# Uncharacterized protein (A0A1X7YED4) in Zea mays

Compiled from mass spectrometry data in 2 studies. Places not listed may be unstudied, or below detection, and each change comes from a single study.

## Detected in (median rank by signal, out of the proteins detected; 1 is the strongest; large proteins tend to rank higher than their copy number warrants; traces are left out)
• leaf — no. 700 of 1700 (1 study)
• root — no. 1200 of 2200 (1 study)

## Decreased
• water stress vs well-watered [leaves of drought-sensitive popcorn inbred line L61 (Zea mays var. everta)]: 2.9x (n=3)